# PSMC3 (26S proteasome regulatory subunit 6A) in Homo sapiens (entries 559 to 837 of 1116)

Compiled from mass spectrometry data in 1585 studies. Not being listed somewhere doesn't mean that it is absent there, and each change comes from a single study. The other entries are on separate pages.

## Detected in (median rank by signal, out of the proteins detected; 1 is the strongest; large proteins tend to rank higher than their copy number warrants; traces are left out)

- ovarian carcinoma | no. 720 of 4400 (1 study)
- CD8+ CAR-T cells | no. 870 of 6400 (1 study)
- pelvis | no. 800 of 5400 (1 study)
- ES-2 cells | no. 760 of 4800 (1 study)
- nasal epithelium ALI culture | no. 720 of 4300 (1 study)
- pancreatic β-like cell spheroids | no. 530 of 2400 (1 study)
- 786-O cells | no. 480 of 1900 (2 studies, 320 to 630)
- iPSC-derived microglia | no. 760 of 4800 (4 studies, 500 to 850)
- acute myeloid leukemia cells | no. 720 of 4300 (1 study)
- Huh7 cells (Homo sapiens with Poliovirus) | no. 460 of 1800 (1 study)
- naive T cells | no. 810 of 5400 (1 study)
- heart left ventricle | no. 610 of 3100 (5 studies, 560 to 1500)
- neuroblastoma cells | no. 440 of 1600 (3 studies, 330 to 540)
- anus | no. 560 of 2600 (1 study)
- monocytes (Homo sapiens with Zika virus) | no. 590 of 2800 (1 study)
- ALL-SIL cells | no. 640 of 3300 (1 study)
- Caki-1 cells | no. 520 of 2200 (3 studies, 450 to 680)
- nasal epithelium ALI culture (Homo sapiens with Severe acute respiratory syndrome coronavirus 2) | no. 730 of 4300 (1 study)
- SK-MEL-2 cells | no. 900 of 6600 (1 study)
- infrarenal aorta | no. 540 of 2300 (1 study)
- colorectal adenoma | no. 800 of 5200 (2 studies, 640 to 970)
- OMM2.3 cells | no. 640 of 3300 (1 study)
- metastatic tumor | no. 510 of 2100 (1 study)
- OVSAHO cells | no. 790 of 5000 (1 study)
- ML-2 cells | no. 860 of 5800 (1 study)
- retina | no. 720 of 4100 (2 studies, 580 to 870)
- H1688 cells | no. 520 of 2200 (1 study)
- monocyte-derived macrophages | no. 700 of 3900 (10 studies, middle half 640 to 960)
- bone marrow leukemic blasts | no. 530 of 2200 (1 study)
- PL-21 cells | no. 870 of 5700 (1 study)
- MOLT-16 cells | no. 660 of 3400 (1 study)
- cardiac organoids | no. 830 of 5200 (2 studies, 780 to 880)
- MUTZ-3 cells | no. 740 of 4200 (1 study)
- HBLAK cells | no. 570 of 2400 (1 study)
- epidermal keratinocytes | no. 620 of 2900 (3 studies, 610 to 990)
- QH cells | no. 680 of 3500 (1 study)
- SK-N-BE(2)-C cells | no. 790 of 4700 (1 study)
- IGROV1 cells | no. 830 of 5200 (1 study)
- SK-N-SH cells | no. 670 of 3300 (1 study)
- MAST109 cells | no. 1100 of 8700 (1 study)
- ME-1 cells | no. 880 of 5800 (1 study)
- blood platelets | no. 590 of 2600 (4 studies, 440 to 760)
- HFF-1 cells (Homo sapiens with Monkeypox virus) | no. 640 of 3000 (1 study)
- colorectal tumor | no. 740 of 4000 (5 studies, 630 to 1400)
- colon organoids | no. 680 of 3300 (3 studies, 590 to 990)
- decidua | no. 510 of 1900 (1 study)
- limbal epithelial stem cells | no. 750 of 4100 (1 study)
- OCI-AML3 cells | no. 770 of 4300 (3 studies, 600 to 790)
- cortical plate | no. 600 of 2600 (1 study)
- teratoma | no. 690 of 3400 (1 study)
- kidney organoids | no. 730 of 3800 (2 studies, 580 to 880)
- monocyte-derived mature dendritic cells (Homo sapiens with Human alphaherpesvirus 2) | no. 730 of 3900 (1 study)
- HCC38 cells | no. 370 of 960 (1 study)
- cardiac microtissue | no. 680 of 3300 (1 study)
- peripheral blood AML blasts | no. 880 of 5500 (1 study)
- temporal cortex | no. 820 of 4800 (2 studies, 590 to 1100)
- upper respiratory tract swabs (Homo sapiens with Severe acute respiratory syndrome coronavirus 2) | no. 410 of 1200 (1 study)
- trigeminal ganglion | no. 570 of 2300 (1 study)
- hTERT-BJ-5ta fibroblasts | no. 570 of 2300 (1 study)
- KCNR cells | no. 1100 of 8700 (1 study)
- HPDE cells | no. 600 of 2500 (1 study)
- LNCaP AI cells | no. 980 of 6700 (1 study)
- pheochromocytoma cells | no. 720 of 3600 (1 study)
- bone marrow mesenchymal progenitor cells | no. 700 of 3500 (1 study)
- NLF cells | no. 720 of 3600 (1 study)
- semen | no. 510 of 1800 (1 study)
- air-liquid interface bronchial epithelial cultures (Homo sapiens with Rhinovirus C) | no. 530 of 1900 (1 study)
- lung | no. 680 of 3200 (10 studies, middle half 510 to 1000)
- ventricular zone | no. 610 of 2600 (1 study)
- VCaP cells | no. 960 of 6300 (2 studies, 870 to 1000)
- blood neutrophils | no. 750 of 3800 (9 studies, middle half 610 to 1100)
- KGN cells | no. 780 of 4100 (3 studies, 630 to 1100)
- HSB-2 cells | no. 700 of 3300 (1 study)
- colon goblet cells | no. 1000 of 6800 (1 study)
- P12-ICHIKAWA cells | no. 700 of 3300 (1 study)
- CHLA-266 cells | no. 640 of 2700 (1 study)
- stem cell-derived cerebral organoids | no. 910 of 5600 (1 study)
- Caki-2 cells | no. 700 of 3300 (1 study)
- tonsil | no. 730 of 3600 (2 studies, 420 to 1000)
- HEK293T cells (Homo sapiens with Severe acute respiratory syndrome coronavirus 2) | no. 890 of 5200 (1 study)
- brown adipocytes | no. 680 of 3100 (1 study)
- frontal lobe | no. 670 of 3000 (1 study)
- induced regulatory T cells | no. 730 of 3500 (1 study)
- RCC4 cells | no. 980 of 6300 (1 study)
- lymph node perfusate | no. 480 of 1500 (1 study)
- adrenal gland | no. 980 of 6300 (3 studies, 710 to 1500)
- chronic lymphocytic leukemia cells | no. 770 of 3800 (3 studies, 500 to 770)
- motor cortex | no. 680 of 3000 (1 study)
- CD34+ bone marrow cells | no. 800 of 4100 (1 study)
- MDA-MB-415 cells | no. 790 of 4000 (1 study)
- monocyte-derived mature dendritic cells (Homo sapiens with Human alphaherpesvirus 1) | no. 780 of 3900 (1 study)
- platelets | no. 720 of 3300 (6 studies, 260 to 920)
- heart | no. 660 of 2800 (5 studies, 550 to 1200)
- 2-cell embryo | no. 980 of 6100 (1 study)
- mature monocyte-derived dendritic cells (Homo sapiens with human herpesvirus 1) | no. 770 of 3800 (1 study)
- pancreatic ductal adenocarcinoma xenograft (Homo sapiens with Mus musculus) | no. 660 of 2800 (1 study)
- pelvis bone marrow | no. 930 of 5500 (1 study)
- hepatocyte spheroids | no. 720 of 3200 (3 studies, 710 to 750)
- bronchial epithelial cells | no. 770 of 3700 (3 studies, 680 to 980)
- skull bone marrow | no. 840 of 4300 (1 study)
- craniopharyngioma | no. 760 of 3600 (1 study)
- PEO1 cells | no. 1000 of 6300 (1 study)
- coronary artery | no. 380 of 880 (1 study)
- placental villi (Homo sapiens with Zika virus) | no. 730 of 3200 (1 study)
- transplanted colon organoids | no. 880 of 4700 (1 study)
- synovial fibroblasts | no. 820 of 4100 (2 studies, 640 to 1000)
- CD8+ T cells | no. 630 of 2400 (4 studies, 290 to 1100)
- jejunal enteroids | no. 1100 of 6700 (1 study)
- melanoma | no. 1100 of 7300 (3 studies, 540 to 1100)
- hepatic stellate cells | no. 1000 of 6400 (1 study)
- appendix | no. 580 of 2000 (1 study)
- diffuse intrinsic pontine glioma cells | no. 660 of 2600 (1 study)
- vertebra bone marrow | no. 960 of 5400 (1 study)
- hepatic progenitor cells | no. 760 of 3400 (1 study)
- HEK293T cells (Homo sapiens with Human immunodeficiency virus 2) | no. 370 of 820 (1 study)
- cartilage | no. 330 of 620 (1 study)
- CD8+ T cell clones | no. 700 of 2800 (1 study)
- ACHN cells | no. 770 of 3400 (1 study)
- breast | no. 620 of 2300 (6 studies, 340 to 740)
- Huh7 cells (Homo sapiens with Zika virus) | no. 560 of 1800 (1 study)
- LGG275 astrocytoma cells | no. 960 of 5300 (1 study)
- meibomian gland carcinoma cells | no. 810 of 3800 (1 study)
- placental villi | no. 750 of 3200 (1 study)
- spleen | no. 750 of 3200 (1 study)
- dorsolateral prefrontal cortex | no. 710 of 2800 (1 study)
- tear fluid | no. 690 of 2700 (6 studies, 280 to 870)
- exocrine pancreas | no. 1000 of 5800 (2 studies, 970 to 1100)
- umbilical cord blood | no. 620 of 2200 (1 study)
- bone marrow stromal cells | no. 710 of 2800 (2 studies, 690 to 720)
- myocardium | no. 710 of 2800 (1 study)
- tumor interstitial fluid | no. 500 of 1400 (2 studies, 280 to 720)
- ECRF24 cells | no. 770 of 3300 (1 study)
- Huh7 xenograft tumor (Homo sapiens with Mus musculus) | no. 890 of 4400 (1 study)
- SNU-387 cells | no. 1100 of 6300 (2 studies, 550 to 1600)
- prostate tumor xenograft | no. 520 of 1500 (1 study)
- OMM2.5 cells | no. 780 of 3400 (1 study)
- microglia | no. 1200 of 7200 (1 study)
- C3A cells | no. 800 of 3400 (1 study)
- testicular peritubular cells | no. 690 of 2600 (2 studies, 450 to 930)
- H1944 cells | no. 700 of 2700 (1 study)
- high-grade glioma | no. 810 of 3500 (2 studies, 650 to 960)
- podocytes | no. 710 of 2700 (2 studies, 620 to 790)
- epidermis of skin equivalent | no. 830 of 3700 (1 study)
- SGBS preadipocytes | no. 700 of 2600 (1 study)
- primary hepatocytes | no. 970 of 4900 (3 studies, 890 to 1100)
- C-33 A cells | no. 510 of 1400 (1 study)
- glioblastoma stem cells | no. 750 of 2900 (2 studies, 630 to 870)
- SiHa cells | no. 520 of 1400 (1 study)
- prostate cancer organoids | no. 1200 of 7100 (1 study)
- RH36 cells | no. 900 of 4300 (1 study)
- Hs68 cells | no. 470 of 1200 (1 study)
- paraganglioma | no. 820 of 3500 (1 study)
- thrombus | no. 590 of 1800 (2 studies, 500 to 680)
- peripheral blood mononuclear cells | no. 1100 of 5900 (5 studies, 230 to 1600)
- H1975 cells | no. 770 of 3000 (1 study)
- colon mucosa | no. 860 of 3700 (4 studies, 780 to 940)
- honeycomb cyst airway | no. 840 of 3500 (1 study)
- myotubes | no. 710 of 2500 (3 studies, 480 to 870)
- HepaRG cells | no. 670 of 2200 (3 studies, 570 to 1200)
- pancreatic ductal adenocarcinoma cells | no. 540 of 1400 (1 study)
- thyroid gland | no. 920 of 4100 (2 studies, 890 to 950)
- substantia nigra | no. 1000 of 5000 (2 studies, 460 to 1600)
- aortic valve | no. 890 of 3800 (1 study)
- lymph node | no. 640 of 2000 (1 study)
- right atrial appendage | no. 900 of 3900 (1 study)
- UMRC-2 cells | no. 710 of 2400 (1 study)
- skeletal muscle | no. 670 of 2100 (16 studies, middle half 420 to 880)
- cultured breast cell line | no. 1200 of 6900 (1 study)
- epidermis | no. 660 of 2100 (4 studies, 520 to 1300)
- neutrophils | no. 790 of 2900 (5 studies, 610 to 1200)
- adipose-derived stem cells | no. 810 of 3100 (1 study)
- pancreatic tumor | no. 1000 of 5100 (4 studies, 560 to 1300)
- perirhinal cortex | no. 1000 of 4900 (1 study)
- pancreatic islets | no. 1000 of 4700 (3 studies, 940 to 1100)
- peripheral blood leukocytes | no. 940 of 4100 (1 study)
- cultured adipocytes | no. 1100 of 6000 (1 study)
- pancreatic tumor epithelium | no. 840 of 3200 (1 study)
- RERF-LC-KJ cells | no. 850 of 3300 (1 study)
- CA1 region of hippocampus | no. 1100 of 5300 (1 study)
- white matter | no. 760 of 2600 (5 studies, 610 to 1600)
- maternal-fetal contact region | no. 520 of 1200 (1 study)
- sonicate fluid | no. 790 of 2700 (1 study)
- CHME3 cells | no. 940 of 3800 (1 study)
- melanoma tumor | no. 800 of 2700 (1 study)
- BPH1 cells | no. 610 of 1600 (1 study)
- dermis | no. 730 of 2300 (3 studies, 400 to 910)
- kidney cortex | no. 1000 of 4600 (2 studies, 880 to 1200)
- meninges | no. 850 of 3100 (1 study)
- iPSC-derived skeletal muscle cells | no. 520 of 1200 (1 study)
- glomerulus | no. 660 of 1900 (3 studies, 550 to 740)
- C1R cells | no. 730 of 2200 (1 study)
- alveolar type 2 epithelial cells | no. 790 of 2600 (1 study)
- liver | no. 1100 of 4700 (21 studies, middle half 890 to 1300)
- SUP-T1 cells | no. 810 of 2700 (2 studies, 790 to 830)
- subcutaneous adipose tissue | no. 870 of 3100 (4 studies, 700 to 910)
- blastocyst | no. 1200 of 5800 (1 study)
- right ventricle myocardium | no. 810 of 2600 (1 study)
- carotid artery | no. 730 of 2200 (1 study)
- intervertebral disc (Homo sapiens with Mycobacterium tuberculosis) | no. 590 of 1400 (1 study)
- left ventricle myocardium | no. 830 of 2700 (2 studies, 680 to 980)
- hippocampus | no. 1000 of 4100 (4 studies, 810 to 1300)
- cerebral cortex | no. 1100 of 4600 (6 studies, 540 to 1700)
- iPSC-derived cardioids | no. 1100 of 4600 (1 study)
- interventricular septum | no. 1200 of 5400 (1 study)
- jejunal mucosa | no. 1300 of 6400 (1 study)
- cerebellum | no. 1000 of 3700 (5 studies, 780 to 1900)
- differentiated SH-SY5Y cells | no. 590 of 1300 (1 study)
- ileum | no. 970 of 3500 (1 study)
- hepatocytes | no. 970 of 3500 (7 studies, 810 to 1500)
- circulating osteoprogenitor cells | no. 870 of 2900 (1 study)
- KURAMOCHI cells | no. 1200 of 5100 (1 study)
- intermediate monocytes | no. 1100 of 4100 (1 study)
- esophageal epithelium | no. 820 of 2500 (1 study)
- skeletal muscle organoids | no. 500 of 920 (1 study)
- HFF cells infected with parasites (Toxoplasma gondii with Homo sapiens) | no. 1000 of 4000 (1 study)
- soleus muscle | no. 1100 of 4700 (2 studies, 730 to 1500)
- skeletal muscle fibers | no. 770 of 2200 (7 studies, 390 to 1700)
- neuroepithelial stem cells | no. 950 of 3200 (1 study)
- Huh7 cells (Homo sapiens with Dengue virus) | no. 710 of 1800 (1 study)
- gingival epithelial cells | no. 570 of 1100 (1 study)
- placenta | no. 670 of 1600 (3 studies, 560 to 1100)
- OV231 cells | no. 1400 of 7200 (1 study)
- monocyte-derived dendritic cells | no. 780 of 2100 (1 study)
- brain | no. 1100 of 4500 (4 studies, 280 to 1600)
- entorhinal cortex | no. 1200 of 4800 (1 study)
- foreskin fibroblasts | no. 920 of 3000 (3 studies, 640 to 940)
- naive B cells | no. 970 of 3300 (2 studies, 780 to 1200)
- colon | no. 1100 of 4300 (8 studies, middle half 810 to 1300)
- proximal tubular epithelial cells | no. 1400 of 6400 (1 study)
- lens | no. 540 of 980 (1 study)
- CuFi-5 cells | no. 1000 of 3700 (1 study)
- infected red blood cells (Plasmodium falciparum with Homo sapiens) | no. 760 of 1900 (1 study)
- iPSC-derived neural stem cells (Homo sapiens with Dengue virus) | no. 670 of 1500 (1 study)
- jejunal enterocytes | no. 1400 of 6200 (1 study)
- muscle-tendon tissue | no. 970 of 3000 (1 study)
- hepatocyte-like cells | no. 1000 of 3300 (1 study)
- low-density neutrophils | no. 1000 of 3200 (1 study)
- amnion | no. 830 of 2100 (1 study)
- iPSC-derived neural stem cells | no. 700 of 1500 (1 study)
- gastric tumor tissue | no. 700 of 1500 (1 study)
- amygdala | no. 750 of 1700 (1 study)
- ascending colon | no. 860 of 2300 (1 study)
- pancreas | no. 1100 of 3600 (6 studies, 810 to 1200)
- iPSC-derived neural stem cells (Homo sapiens with Zika virus) | no. 700 of 1500 (1 study)
- middle temporal gyrus | no. 1000 of 3200 (1 study)
- striatum | no. 530 of 840 (1 study)
- kidney | no. 1000 of 3000 (7 studies, 450 to 1400)
- ocular surface | no. 740 of 1600 (1 study)
- CD4+ CAR-T cells | no. 1300 of 5100 (1 study)
- skin mast cells | no. 1000 of 2900 (1 study)
- CHP-212 cells | no. 820 of 1900 (1 study)
- AML blasts | no. 1400 of 5800 (2 studies, 870 to 2000)
- lateral ganglionic eminence | no. 520 of 770 (1 study)
- bile duct | no. 1300 of 4600 (1 study)
- pancreatic tumor stroma | no. 830 of 1900 (1 study)
- cerebellar white matter | no. 570 of 890 (1 study)
- medial ganglionic eminence | no. 530 of 760 (1 study)
- adipose tissue mast cells | no. 1000 of 3000 (1 study)
- fibroblastic foci | no. 860 of 2000 (2 studies, 670 to 1000)
- subplate | no. 550 of 830 (1 study)
- NP/inner annulus fibrosus | no. 610 of 990 (1 study)
- sensorimotor cortex | no. 1100 of 3200 (1 study)
- SU-DIPGXIII cells | no. 990 of 2600 (1 study)
- ReN-derived astrocytes | no. 940 of 2300 (1 study)
- thyroid | no. 860 of 1900 (3 studies, 620 to 1300)
- thoracic aorta | no. 1600 of 6800 (1 study)
- seminal vesicle | no. 830 of 1800 (1 study)
- nasal mucosa | no. 1200 of 4000 (1 study)
- spinal cord | no. 560 of 820 (1 study)
- duodenum | no. 720 of 1300 (2 studies, 610 to 820)
- endometrium | no. 1200 of 4000 (1 study)
- prostate | no. 990 of 2500 (3 studies, 760 to 1600)
- mature scar | no. 740 of 1400 (1 study)
- meningioma | no. 800 of 1600 (2 studies, 460 to 1100)
- pleura | no. 1500 of 5500 (1 study)
- gingiva | no. 780 of 1400 (1 study)
- urinary bladder | no. 1100 of 3100 (2 studies, 1100 to 1200)
- endometrial stromal cells | no. 730 of 1300 (1 study)
- MDA-MB-435 cells | no. 930 of 2000 (1 study)